## Dystrophin (dmd), Danio rerio

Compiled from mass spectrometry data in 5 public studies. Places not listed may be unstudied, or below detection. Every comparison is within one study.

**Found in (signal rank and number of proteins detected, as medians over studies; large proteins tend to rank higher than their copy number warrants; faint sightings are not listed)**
- larval trunk | rank 240 of 5700 (1 study)
- larva | rank 740 of 3700 (2 studies, 640 to 840)
- ventricle | rank 2000 of 5000 (1 study)
- atrium | rank 2400 of 5300 (1 study)

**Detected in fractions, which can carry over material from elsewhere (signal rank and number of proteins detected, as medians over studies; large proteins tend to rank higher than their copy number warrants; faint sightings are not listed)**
- skeletal muscle, mitochondria | rank 98 of 1100 (1 study)